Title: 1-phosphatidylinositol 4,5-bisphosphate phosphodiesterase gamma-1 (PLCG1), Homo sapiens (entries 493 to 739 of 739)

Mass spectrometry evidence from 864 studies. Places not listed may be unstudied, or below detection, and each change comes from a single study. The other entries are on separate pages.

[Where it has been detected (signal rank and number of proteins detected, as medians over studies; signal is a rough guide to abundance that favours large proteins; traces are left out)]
AML cells [rank 3500 of 6600 (1 study)]
kidney tubulointerstitium [rank 3600 of 6800 (1 study)]
OCI-AML5 cells [rank 3300 of 5900 (1 study)]
pancreas [rank 3500 of 6400 (2 studies, 2700 to 4200)]
H4 cells [rank 3100 of 5100 (1 study)]
left ventricle [rank 3200 of 5600 (4 studies, 2100 to 3500)]
DKFZ-BT66 cells [rank 3300 of 5700 (1 study)]
cultured adipocytes [rank 3400 of 6000 (1 study)]
EGI-1 cells [rank 3300 of 5800 (1 study)]
22Rv1 cells [rank 3600 of 6700 (3 studies, 2900 to 3900)]
OV81.2 cells [rank 3700 of 7200 (1 study)]
gastric cancer cell lines [rank 3800 of 7500 (1 study)]
Calu-3 cells [rank 3800 of 7400 (2 studies, 3600 to 4000)]
pleura [rank 3300 of 5500 (1 study)]
anterior lens capsule [rank 3300 of 5500 (1 study)]
skin organoid epidermis [rank 3800 of 7100 (1 study)]
SET-2 cells [rank 3500 of 5900 (1 study)]
MDA-MB-231-LM2 cells [rank 3400 of 5600 (1 study)]
colorectal tumor [rank 4100 of 8000 (2 studies, 3100 to 5000)]
KM12 cells [rank 3400 of 5500 (2 studies, 2400 to 4400)]
dentate gyrus [rank 3200 of 4900 (1 study)]
ES-2 cells [rank 3200 of 4800 (1 study)]
THP-1 cells (Homo sapiens with Semliki Forest virus) [rank 3300 of 4900 (1 study)]
NIH:OVCAR-3 cells [rank 3300 of 4900 (1 study)]
myotubes [rank 3300 of 4800 (1 study)]
skeletal muscle [rank 3400 of 5100 (1 study)]
telencephalic organoids [rank 3600 of 5900 (1 study)]
DU145 cells [rank 3700 of 6200 (2 studies, 3600 to 3900)]
peripheral blood leukemia cells [rank 3600 of 5500 (1 study)]
patient-derived tumoroids [rank 3900 of 6600 (1 study)]
left atrium [rank 3500 of 5300 (1 study)]
soleus muscle [rank 3700 of 5800 (1 study)]
H460 cells [rank 4000 of 6500 (1 study)]
EBC-1 cells [rank 4200 of 7100 (1 study)]
MV4-11 cells [rank 4600 of 8400 (2 studies, 4000 to 5300)]
H441 cells [rank 4500 of 7700 (2 studies, 4000 to 5000)]
MEG-01 cells [rank 4400 of 7300 (2 studies, 4200 to 4500)]
kidney cortex [rank 4000 of 6200 (1 study)]
SU.86.86 cells [rank 4600 of 7900 (1 study)]
skin tumor [rank 4200 of 6500 (1 study)]
HT-29 cells [rank 4700 of 8300 (4 studies, 3000 to 5500)]
induced hepatocytes [rank 4000 of 5900 (1 study)]
microglia [rank 4500 of 7200 (1 study)]
LS174T cells [rank 4200 of 6000 (1 study)]
OPM-2 cells [rank 4900 of 8100 (1 study)]
SEM cells [rank 4900 of 8100 (1 study)]
jejunal mucosa [rank 4400 of 6400 (1 study)]
transplanted colon organoids [rank 4600 of 6700 (1 study)]

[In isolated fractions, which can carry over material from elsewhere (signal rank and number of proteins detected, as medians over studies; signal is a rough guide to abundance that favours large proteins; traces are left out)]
Jurkat cells, extracellular vesicles [rank 300 of 3100 (2 studies, 280 to 330)]
fibroblasts, cytosol [rank 520 of 6100 (1 study)]
fibroblasts, cytosol (Homo sapiens with Murine respirovirus) [rank 530 of 5900 (1 study)]
MDA-MB-231 cells, extracellular vesicles [rank 320 of 2000 (1 study)]
Huh7 cells, cytoplasm [rank 710 of 5700 (1 study)]
kidney organoids, extracellular matrix [rank 590 of 3500 (1 study)]
MCF-7 cells, extracellular vesicles [rank 450 of 2000 (1 study)]
cerebral cortex, microvessels [rank 790 of 6100 (1 study)]
glioblastoma cells, culture medium [rank 560 of 2300 (1 study)]
MDA-MB-231 cells, sheddome supernatant [rank 560 of 2100 (1 study)]
T47D cells, mitochondria [rank 610 of 2100 (1 study)]
Expi293F cells, extracellular vesicles [rank 780 of 2900 (1 study)]
angular gyrus, sarkosyl-insoluble fraction [rank 1300 of 7500 (1 study)]
HEK293F cells, cytoplasm [rank 1200 of 5700 (1 study)]
HEK293T cells, microsomes [rank 1300 of 6400 (1 study)]
K562 cells, NP-40-soluble fraction [rank 1200 of 5400 (1 study)]
vascular smooth muscle cells, extracellular vesicles [rank 1000 of 3900 (1 study)]
HEK293 cells, soluble fraction [rank 1100 of 4200 (1 study)]
LAPC-4 cells, extracellular vesicles [rank 1400 of 5600 (1 study)]
HBEC34-KT cells, culture medium [rank 1400 of 5000 (1 study)]

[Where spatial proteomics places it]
cytosol (UniProt gives cell projection and lamellipodium) [U2OS cells, HEK293 cells, SGBS preadipocytes, A549 cells]

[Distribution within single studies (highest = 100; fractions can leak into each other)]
soft tissue cancer cell lines 100, thyroid cancer cells 93, skin cancer cell lines 85, bone cancer cell lines 79, down to prostate cancer cell lines 30
HCC1569 cells 100, LCC2 cells 86, MCF7 cells 65, HCC1187 cells 59, down to HCC70 cells 41
MDA-MB-157 cells 100, MCF7 cells 65, BT-20 cells 63, CAL-51 cells 57, down to HCC1143 cells 40
embryoid bodies 100, induced pluripotent stem cells 77, foreskin fibroblasts 49
induced pluripotent stem cells 100, RKO cells 56, HT-29 cells 25
Kasumi-1 cells 100, KG-1 cells 99, KG-1a cells 79, MM6 cells 75, down to HEL92.1.7 cells 3
SK-MEL-3 cells 100, SK-MEL-1 cells 95, SH-4 cells 55, A375 cells 32, down to G-361 cells 19
COG-LL-317 cells 100, MOLT-13 cells 79, P12-ICHIKAWA cells 74, MOLT-4 cells 72, down to SEM cells 13
COR-L24 cells 100, TT cells 23, KYSE-270 cells 22, SU.86.86 cells 12
Jurkat cells 100, SK-N-AS cells 81, HEK293T cells 62, CAL-33 cells 47
HEK293T cells 100, U2OS cells 97, RPE1 cells 78, HCT116 cells 43
SNU-182 cells 100, HepG2 cells 78, HLF cells 65, PH5CH hepatocytes 63, down to PLC/PRF/5 cells 25
Jurkat cells 100, SK-MEL-2 cells 58, NCI-H2030 cells 52, MCF7 cells 47, down to A431 cells 17
SW1990 cells 100, PANC-1 cells 35, MIA PaCa-2 cells 24, HPAC cells 14, down to Panc 10.05 cells 1
Jurkat cells 100, MCF7 cells 93, GAMG cells 62, HepG2 cells 45, down to LNCaP cells 10
SNU-182 cells 100, HepG2 cells 78, HLF cells 65, PH5CH cells 63, down to PLC/PRF/5 cells 25
KURAMOCHI cells 100, IGROV1 cells 73, OVSAHO cells 65, JHOC-5 cells 62, down to CaOV3 cells 19
fractions of neural stem cells: cytosol 100, whole 81, nucleus 23
T47D cells mitochondria 100, MDA-MB-231 cells mitochondria 12, MCF-12F cells mitochondria 7
MOLM-16 cells 100, K562 cells 45, NOMO-1 cells 27
fractions of MDA-MB-231 cells: small extracellular vesicles 100, blebbisomes 60, large extracellular vesicles 51, motile vesicles 49

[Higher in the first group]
EBV infection (4 days) vs uninfected — primary B cells isolated from human peripheral blood and cultured — 1.5-fold (n=3)
EBV infection (7 days) vs uninfected — primary B cells isolated from human peripheral blood and cultured — 1.7-fold (n=3)
EBV infection (14 days) vs uninfected — primary B cells isolated from human peripheral blood and cultured — 1.7-fold (n=3)
EBV infection (28 days) vs uninfected — primary B cells isolated from human peripheral blood and cultured — 1.7-fold (n=3)
BT-549 triple-negative breast cancer cells vs non-tumorigenic MCF-10A cells — human BT-549 breast cancer cells vs human MCF-10A breast epithelial cells — 7.1-fold (n=9)
TWS119 (7 µmol/L) vs DMSO — chronically stimulated human primary CD8+ T cells expanded in culture — 1.6-fold (n=3)
colorectal cancer tumor vs adjacent normal tissue — colon tissue from colorectal cancer patients — 2.5-fold (n=45)
MLN4924 vs DMSO in complete medium — human HEK293T cells — 1.6-fold (n=4)
HNF4A DNA-binding domain deletion vs wild type, at day 9 — hepatic progenitor cells (day 9 of differentiation) derived from human embryonic stem cells — 2-fold (n=4)
day 4 vs day 0 of neuronal differentiation — H9 human embryonic stem cells differentiating into induced neurons by NGN2 induction — 1.4-fold (n=2)
day 6 vs day 0 of neuronal differentiation — H9 human embryonic stem cells differentiating into induced neurons by NGN2 induction — 1.7-fold (n=2)
day 8 vs day 0 of neuronal differentiation — H9 human embryonic stem cells differentiating into induced neurons by NGN2 induction — 1.6-fold (n=2)
day 10 vs day 0 of neuronal differentiation — H9 human embryonic stem cells differentiating into induced neurons by NGN2 induction — 1.7-fold (n=2)
day 12 vs day 0 of neuronal differentiation — H9 human embryonic stem cells differentiating into induced neurons by NGN2 induction — 2-fold (n=2)
9 days of differentiation vs undifferentiated iPSCs — human iPSC-derived NGN2-induced glial-free excitatory neurons (igNeurons) differentiated from iPSCs — 1.5-fold (n=3)
day 7 of neuronal induction vs undifferentiated iPSCs — human iPSC-derived cells carrying doxycycline-inducible NGN2, cultured feeder-free — 2.1-fold (n=3)
day 14 of neuronal induction vs undifferentiated iPSCs — human iPSC-derived cells carrying doxycycline-inducible NGN2, cultured feeder-free — 1.7-fold (n=3)
passage 0 vs day 17 of differentiation — human induced pluripotent stem cells differentiated into keratinocytes in culture — 1.6-fold (n=5)
day 7 of neuronal differentiation vs undifferentiated iPSCs — human KOLF2.1J iPSCs differentiated into neurons in culture — 1.9-fold (n=5)
day 10 of neuronal differentiation vs undifferentiated iPSCs — human KOLF2.1J iPSCs differentiated into neurons in culture — 2.2-fold (n=5)
day 14 of neuronal differentiation vs undifferentiated iPSCs — human KOLF2.1J iPSCs differentiated into neurons in culture — 2-fold (n=5)
day 21 of neuronal differentiation vs undifferentiated iPSCs — human KOLF2.1J iPSCs differentiated into neurons in culture — 1.7-fold (n=5)
day 5 vs day 0 of doxycycline-induced NGN3 differentiation — human NGN3-inducible iPSC-derived neurons (NGN3m line) differentiated in culture — 1.5-fold (n=3)
day 34 vs day 22 of differentiation — kidney organoids differentiated from human induced pluripotent stem cells — 1.6-fold (n=3)
hepatocellular carcinoma tumor vs adjacent non-tumor tissue — liver tissue from patients with hepatocellular carcinoma — 2.5-fold (n=124)
day 15 of differentiation vs day 0, wild type — human LUHMES cells differentiated towards neurons in culture — 2.2-fold (n=3)
classical Hodgkin lymphoma cells vs small lymphocytic lymphoma cells — laser-microdissected cells from FFPE lymph node tissue of a patient with composite lymphoma — 8.6-fold (n=4, technical repeats)
TGF-β1 (10 days) vs untreated — human MCF10A cells — 1.5-fold (n=2)
MDA-MB-231 triple-negative breast cancer cells vs non-tumorigenic MCF-10A cells — human MDA-MB-231 breast cancer cells vs human MCF-10A breast epithelial cells — 5.8-fold (n=9)
day 21 neural stem cells vs day 0 iPSCs — 3D neural stem cell spheroids derived from human SBAD2 iPSCs by neural induction vs human SBAD2 induced pluripotent stem cells — 1.8-fold (n=5)
PC3 prostate cancer cells vs benign RWPE-1 cells, both in MEM — human PC3 prostate cancer cells vs human RWPE-1 benign prostate epithelial cells — 3-fold (n=3)
CTCF degradation by IAA (48 h) vs untreated — human SEM B-cell acute lymphoblastic leukemia cells carrying an auxin-inducible degron on CTCF — 1.3-fold (n=3)
DOT1L inhibitor plus EZH2 inhibitor vs DMSO — human SU-DHL-6 diffuse large B cell lymphoma cells — 1.8-fold (n=4)
type B3 thymoma vs type A thymoma — human thymus tissue — quantified only in thymoma B3 (n=5)

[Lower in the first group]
osteogenic induction for 14 days vs growth medium (day 0), mock control cells — human ASC/TERT1 adipose-derived mesenchymal stem cells carrying an empty vector — 1.8-fold (n=3)
osteogenic induction for 14 days vs growth medium (day 0), control shRNA cells — human ASC/TERT1 adipose-derived mesenchymal stem cells carrying a control shRNA vector — 1.5-fold (n=3)
development group (neonates and infants) vs children and adults — brain microvessels isolated from post-mortem human cortex — 4-fold (n=10)
interferon gamma (600 ng/ml, 48 h) vs DMSO vehicle control — colorectal cancer patient-derived organoid cells expanded in culture — 1.6-fold (n=3)
neurons vs neural progenitor cells — cortical neurons differentiated from human induced pluripotent stem cells vs neural progenitor cells differentiated from human induced pluripotent stem cells — 1.9-fold (n=6)
30 days of differentiation vs undifferentiated stem cells — human neocortex-derived neuroepithelial stem cell cultures — 2.6-fold (n=3)
60 days of differentiation vs undifferentiated stem cells — human neocortex-derived neuroepithelial stem cell cultures — 3.8-fold (n=3)
90 days of differentiation vs undifferentiated stem cells — human neocortex-derived neuroepithelial stem cell cultures — 2.9-fold (n=3)
120 days of differentiation vs undifferentiated stem cells — human neocortex-derived neuroepithelial stem cell cultures — 2.7-fold (n=2)
BRG1 knockout after 8 months vs early time point — human HCT116 colorectal cancer cells — 1.6-fold (n=2)
hypoxia (1% O2, 1 week) vs normoxia (21% O2) — human HEK293 wild-type cells — 1.6-fold (n=3)
chronic heat stress 39 °C for 1 day vs 37 °C, wild type — human HEK293T cells — 1.5-fold (n=3)
DMAC1 knockout vs wild type — human HEK293T cells — 1.6-fold (n=3)
PHD2 and GSTP1 double knockout vs control — human HT29 colorectal cancer cells — 1.5-fold (n=3)
replicative senescent vs proliferative — NP-40-insoluble fraction of human IMR90 lung fibroblasts — 1.5-fold (n=4)
induced hepatocytes vs iPSCs, both control — induced hepatocytes differentiated from human iPSCs in culture vs human induced pluripotent stem cells — 1.9-fold (n=5)
day 40 neurons vs undifferentiated iPSCs — human iPSC-derived NGN2-induced glial-free excitatory neurons (igNeurons) differentiated from iPSCs — 1.6-fold (n=3)
day 60 vs day 5 of maturation, wild type — human iPSC-derived cardiomyocytes — 2.4-fold (n=3)
day 17 of differentiation vs day 0 — human induced pluripotent stem cells differentiated into keratinocytes in culture — 2.2-fold (n=5)
day 4 of differentiation vs day 0 iPSCs — human Ff-I01 iPSCs differentiated into hepatocyte-like cells in 2D culture — 1.5-fold (n=2)
day 7 of differentiation vs day 0 iPSCs — human Ff-I01 iPSCs differentiated into hepatocyte-like cells in 2D culture — 2.3-fold (n=3)
day 9 of differentiation vs day 0 iPSCs — human Ff-I01 iPSCs differentiated into hepatocyte-like cells in 2D culture — 1.7-fold (n=3)
day 11 of differentiation vs day 0 iPSCs — human Ff-I01 iPSCs differentiated into hepatocyte-like cells in 2D culture — 1.6-fold (n=3); this study has 3 more such comparisons
chronic BRAF-inhibitor resistant vs parental, both DMSO-treated — human K029A melanoma cells — 1.8-fold (n=3)
PMA vs untreated, in SNORD127-inactivated cells — human K562 cells with SNORD127 gene inactivated — 1.9-fold (n=3)
compound T (48 h) vs DMSO — human LNCaP cells — 1.8-fold (n=3)
tamoxifen-resistant (TAMR) vs parental, both serum-starved and unstimulated — human MCF7 breast cancer cells — 1.6-fold (n=3)
Melbourne Medium vs conventional DMEM, both in 2D culture — human MDA-MB-231 breast cancer cells — 1.5-fold (n=4)
100 nM crenolanib vs DMSO control — human MOLM-14 acute myeloid leukemia cells — 1.3-fold (n=3)
crenolanib plus HPI-1 combination vs DMSO control — human MOLM-14 acute myeloid leukemia cells — 1.3-fold (n=3)
100 nM crenolanib vs DMSO control — extracellular vesicles secreted by human MOLM-14 acute myeloid leukemia cells — 1.3-fold (n=3)
IFN-γ (48 h) vs no IFN-γ, both with PTP4A1 siRNA — human NCI-H1944 lung adenocarcinoma cells — 1.4-fold (n=3)
day 59 duct-like organoids vs day 13 pancreatic progenitors — pancreatic cells differentiated in vitro from human embryonic stem cell line HUES8 — 1.8-fold (n=3)
500 nM brequinar (7 days) vs DMSO — human PaTu-8902 pancreatic cancer cells — 1.7-fold (n=3)
5 uM brequinar (7 days) vs DMSO — human PaTu-8902 pancreatic cancer cells — 1.8-fold (n=3)
long-term zinc treatment vs untreated — human PC-3 prostate cancer cells — 3.8-fold (n=3)
day 18 vs day 0 of neuronal induction, 3D culture — human ReNcell neural stem cells differentiated into neurons — 1.4-fold (n=2)
10 µM TBBPA vs DMSO (8 days) — in vitro differentiated human SGBS adipocytes — 1.9-fold (n=4)
10 µM TCBPA vs DMSO (8 days) — in vitro differentiated human SGBS adipocytes — 1.6-fold (n=4)
retinoic acid in 10% FBS for 6 days vs undifferentiated — human SH-SY5Y neuroblastoma cells — 1.6-fold (n=3)
hypoxia vs normoxia, both at pH 6.4 — human SW1222 colorectal cancer cells — 1.5-fold (n=3)
chronic vs acute stimulation at day 6 — in vitro stimulated primary human T cells — 1.6-fold (n=3)
PMA-differentiated M0 macrophages vs undifferentiated THP-1 monocytes — PMA-differentiated human THP-1 macrophages vs human THP-1 cells — 1.6-fold (n=3)
TBXT-inhibiting DARPin D4 vs control DARPin E3_5, both with non-targeting sgRNA — human UM-Chor1 chordoma cells expressing Cas9 — 1.5-fold (n=3)
TBXT-inhibiting DARPin D4 vs control DARPin E3_5, both with IGFBP3 knockout — human UM-Chor1 chordoma cells expressing Cas9 — 1.5-fold (n=3)
reconditioning with whole blood vs decellularized — tissue-engineered human veins — 1.3-fold (n=15)
TA shRNA knockdown vs no knockdown, both with doxycycline for 9 days — human WaGa Merkel cell carcinoma cells — 2.3-fold (n=3)
TA shRNA knockdown vs wild type (10 days) — human WaGa Merkel cell carcinoma cells — 2.4-fold (n=3)

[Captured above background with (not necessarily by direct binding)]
PSMC2-BirA* pull-down vs BirA* alone — streptavidin pull-downs from human HEK293T (Flp-In T-REx 293) cells with tetracycline-induced expression of the biotin ligase BirA*, grown with biotin — 11-fold (n=4)
EGFP-SEPT6 with RID-CA pull-down vs empty vector control — anti-EGFP pull-downs from human HEK293T cells — quantified only in SEPT6 + RID-CA (n=3)
EGFP-SEPT6-4KR with RID-WT pull-down vs empty vector control — anti-EGFP pull-downs from human HEK293T cells — quantified only in SEPT6-4KR + RID-WT (n=3)
NUDT5-3xFlag pull-down vs untagged control pull-down — anti-FLAG pull-downs from human HEK293T cells — 2.4-fold (n=3, technical repeats)
DDR1 pY484 phosphopeptide pull-down vs blocked beads — pull-downs from a mixed lysate of human Jurkat, MCF-7, MV4-11 and SK-N-BE2 cells — 40-fold (n=14, technical repeats)
APEX2-CCNF biotinylation with biotin-phenol vs without biotin-phenol — streptavidin pull-downs from human SH-SY5Y cells stably expressing myc-APEX2-CCNF — quantified only in with biotin-phenol (n=3)

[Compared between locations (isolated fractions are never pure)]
nucleus vs cytosol, resting cells — Homo sapiens CD4+ T cells — 2.9-fold lower (n=3)
membrane/organelle fraction vs cytosol, resting cells — Homo sapiens CD4+ T cells — 2.8-fold lower (n=3)
supermeres vs extracellular vesicle pellet, 2D culture — conditioned medium of human DiFi colorectal cancer cells — quantified only in EV pellet 2D (n=3)
heavy EVs vs small EVs — conditioned medium of human DiFi colorectal cancer cells grown in a 3D hollow-fiber bioreactor — quantified only in Small EVs (n=4)
non-vesicular fraction vs small EVs — conditioned medium of human DiFi colorectal cancer cells grown in a 3D hollow-fiber bioreactor — quantified only in Small EVs (n=4)
fibroblasts vs iPSCs — Homo sapiens — 1.5-fold lower (n=3)
nuclear fraction vs cytoplasmic fraction — Homo sapiens HEK293F cells — 5.3-fold lower (n=4)
microsomes vs cell lysate — human HEK293T cells expressing cleavable epitope-tagged REEP5 — 1.5-fold lower (n=3)
microsomes vs cell lysate — human HEK293T cells expressing cleavable epitope-tagged SEC61b — 1.5-fold lower (n=3)
hepatic stellate cells vs hepatocytes — Homo sapiens — quantified only in Stellate cells (n=3)
HT-29 cells vs iPSCs — Homo sapiens — 3.9-fold lower (n=3)
neurites vs somata, wild-type ZNF804A — Homo sapiens iPSC-derived cortical neurons — 1.6-fold higher (n=5)
30,000 g pellet vs 10,000 g pellet — extracellular vesicles from conditioned medium of human Jurkat cells — 1.7-fold higher (n=3)
100,000 g pellet vs 10,000 g pellet — extracellular vesicles from conditioned medium of human Jurkat cells — 3.5-fold higher (n=3)
KURAMOCHI vs NIHOVCAR3 cells — Homo sapiens — 2.8-fold higher (n=6)
KURAMOCHI vs CAOV3 cells — Homo sapiens — 5.3-fold higher (n=6)
MoVes vs small EVs — extracellular vesicles from human MDA-MB-231 breast cancer cells — 1.9-fold lower (n=3)
nucleus vs whole cell input — human neural stem cells — 3.1-fold lower (n=4)
nucleus vs cytosol — human neural stem cells — 4.1-fold lower (n=4)
RKO cells vs iPSCs — Homo sapiens — 1.8-fold lower (n=3)

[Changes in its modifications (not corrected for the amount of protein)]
S1221 phosphorylation (P19174): 30 min anti-IgM stimulation vs unstimulated, both with DMSO solvent — human BL-2 Burkitt lymphoma cells — 2.1-fold higher (n=2)
S1221 phosphorylation (P19174): 10% serum (10 min) vs untreated — human cardiac myocytes (HCM) in culture — 2.2-fold higher (n=4)
S1221 phosphorylation (P19174): 10% serum (10 min) vs untreated — human HaCaT cells — 2-fold higher (n=4)
S1221 phosphorylation (P19174): DYRK1B-SFB overexpression (doxycycline, 36 h) vs DYRK1B control line — human RPE1 epithelial cells — 1.4-fold lower (n=2)
S1227 phosphorylation (P19174): 30 min anti-IgM stimulation vs unstimulated, both with DMSO solvent — human BL-2 Burkitt lymphoma cells — 1.6-fold higher (n=2)
S1233 phosphorylation (P19174): prostaglandin E2 vs untreated — human primary CD8+ T cells — 3-fold higher (n=5)
S1233 phosphorylation (P19174): advanced heart failure vs non-failing control — left ventricle myocardium of adult humans — 2.3-fold lower (n=8)
S1233 phosphorylation (P19174): glucagon vs vehicle — human hepatocellular carcinoma cells, phosphopeptide-enriched — 13-fold higher (n=4)
S1233 phosphorylation (P19174): activation for 6 h vs unstimulated — human Jurkat T cells — 1.7-fold lower (n=3)
S1233 phosphorylation (P19174): activation for 18 h vs unstimulated — human Jurkat T cells — 3-fold lower (n=3)
S1233 phosphorylation (P19174): 10% serum (10 min) vs untreated — human MIA PaCa-2 cells — 1.9-fold higher (n=4)
S1233 phosphorylation (P19174): 10% serum (10 min) vs untreated — human ML-1 cells — 1.8-fold higher (n=4)
S1233 phosphorylation (P19174): okadaic acid vs untreated — human retinal pigment epithelial cells — 1.7-fold higher (n=3)
S1233 phosphorylation (P19174): additional 10% serum (10 min) vs untreated — human SU-DHL-4 cells — 1.6-fold lower (n=4)
S1248 phosphorylation (P19174): 30 min anti-IgM stimulation vs unstimulated, both with DMSO solvent — human BL-2 Burkitt lymphoma cells — 2.5-fold higher (n=2)
S1248 phosphorylation (P19174): 10% serum (10 min) vs untreated — human HaCaT cells — 3.6-fold higher (n=4)
S1248 phosphorylation (P19174): monkeypox virus infection (12 h) vs mock — human foreskin fibroblast HFF-1 cells — 2.5-fold higher (n=5)
S1248 phosphorylation (P19174): monkeypox virus infection (24 h) vs mock — human foreskin fibroblast HFF-1 cells — 1.8-fold higher (n=5)
S1248 phosphorylation (P19174): PIM3 overexpression vs control — human liver cancer cells — 1.6-fold higher (n=3)
S1248 phosphorylation (P19174): 8 days vs 0 min of differentiation — human pluripotent stem cells differentiating into cerebral organoids — 1.6-fold higher (n=4)
S1248 phosphorylation (P19174): LB-100 (4 µM, 12 h) vs untreated — human SW-480 colorectal adenocarcinoma cells — 1.8-fold higher (n=4)
S1251 phosphorylation (P19174): brigatinib (2.5 µM, 24 h) vs untreated — human OVCAR-8 ovarian cancer cells — 1.5-fold lower (n=3)
S1263 phosphorylation (P19174): advanced heart failure vs non-failing control — left ventricle myocardium of adult humans — 4.4-fold lower (n=8)
S1263 phosphorylation (P19174): activation for 6 h vs unstimulated — human Jurkat T cells — 2.8-fold lower (n=3)
S1263 phosphorylation (P19174): activation for 18 h vs unstimulated — human Jurkat T cells — 1.8-fold lower (n=3)
S1263 phosphorylation (P19174): FGF4 (1 h) vs untreated — human MCF-7 breast cancer cells — 2.1-fold higher (n=3)
S1263 phosphorylation (P19174): 10% serum (10 min) vs untreated — human ML-1 cells — 2-fold lower (n=4)
S1263 phosphorylation (P19174): brigatinib (2.5 µM, 24 h) vs untreated — human OVCAR-8 ovarian cancer cells — 2.3-fold lower (n=3)
S1263 phosphorylation (P19174): okadaic acid vs untreated — human retinal pigment epithelial cells — 1.5-fold higher (n=3)
S1263 phosphorylation (P19174): 2 µM rosiglitazone vs solvent control — differentiated human SGBS adipocytes at day 12 — 1.5-fold lower (n=4)
S1263 phosphorylation (P19174): differentiated adipocytes (solvent) vs preadipocytes — differentiated human SGBS adipocytes at day 12 vs human SGBS preadipocytes — 11-fold higher (n=4)
S1263 phosphorylation (P19174): 4 days vs 0 min of differentiation — human pluripotent stem cells differentiating into cerebral organoids — 1.4-fold higher (n=4)
S6 phosphorylation (P19174): 10% serum (10 min) vs untreated — human ML-1 cells — 1.6-fold lower (n=4)
Y1187 phosphorylation (P19174): 10% serum (10 min) vs untreated — human DLD-1 cells — 16-fold higher (n=4)
Y1253 phosphorylation (P19174): 30 min anti-IgM stimulation vs unstimulated, both with DMSO solvent — human BL-2 Burkitt lymphoma cells — 2.1-fold higher (n=2)
Y1253 phosphorylation (P19174): 10% serum (10 min) vs untreated — human BT-474 cells — 2.4-fold lower (n=4)
Y1253 phosphorylation (P19174): 10% serum (10 min) vs untreated — human cardiac myocytes (HCM) in culture — 4.1-fold higher (n=4)
Y1253 phosphorylation (P19174): imatinib vs untreated in K562 — human K562 chronic myeloid leukemia cells and their imatinib-resistant derivative ImR — 5.3-fold lower (n=4)
Y1253 phosphorylation (P19174): 10% serum (10 min) vs untreated — human ML-1 cells — 26-fold higher (n=4)
Y771 phosphorylation (P19174): 30 min anti-IgM stimulation vs unstimulated, both with DMSO solvent — human BL-2 Burkitt lymphoma cells — 1.5-fold higher (n=2)
Y771 phosphorylation (P19174): 10% serum (10 min) vs untreated — human BT-474 cells — 2-fold lower (n=4)
Y771 tyrosine phosphorylation (P19174): CSK inhibitor (120 min) vs DMSO — human HBL1 B-cell lymphoma cells — 2.5-fold lower (n=3)
Y771 phosphorylation (P19174): imatinib-resistant ImR vs parental K562, both drug-free — human K562 chronic myeloid leukemia cells and their imatinib-resistant derivative ImR — 3.1-fold higher (n=4)
Y771 phosphorylation (P19174): regorafenib, selumetinib, vemurafenib and GDC-0994 combination vs vehicle — human SW620 colorectal carcinoma cells — 1.5-fold lower (n=2)
Y783 phosphorylation (P19174): 30 min anti-IgM stimulation vs unstimulated, both with DMSO solvent — human BL-2 Burkitt lymphoma cells — 1.4-fold higher (n=2)
Y783 phosphorylation (P19174): 10% serum (10 min) vs untreated — human cardiac myocytes (HCM) in culture — 3.1-fold higher (n=4)
Y783 phosphorylation (P19174): 10% serum (10 min) vs untreated — human HepG2 cells — 1.9-fold higher (n=4)
Y783 phosphorylation (P19174): 10% serum (10 min) vs untreated — human ML-1 cells — 2.4-fold higher (n=4)
Y783 phosphotyrosine (P19174): BTK L528W vs wild-type BTK, both DMSO-treated — human TMD8 lymphoma cells expressing BTK — 1.8-fold higher (n=2)